**ptbp1a (Polypyrimidine tract-binding protein 1) in Danio rerio**

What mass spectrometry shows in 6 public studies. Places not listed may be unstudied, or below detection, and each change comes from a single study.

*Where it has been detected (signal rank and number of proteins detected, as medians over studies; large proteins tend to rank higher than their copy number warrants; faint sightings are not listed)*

larval trunk; no. 1200 of 5700 (1 study)
PAC2 cells; no. 1500 of 6400 (1 study)
endothelial cells; no. 1100 of 2000 (1 study)
gastrointestinal tract; no. 1100 of 1700 (1 study)
atrium; no. 2600 of 5300 (1 study)
ventricle; no. 2700 of 5000 (1 study)
liver; no. 3100 of 5200 (1 study)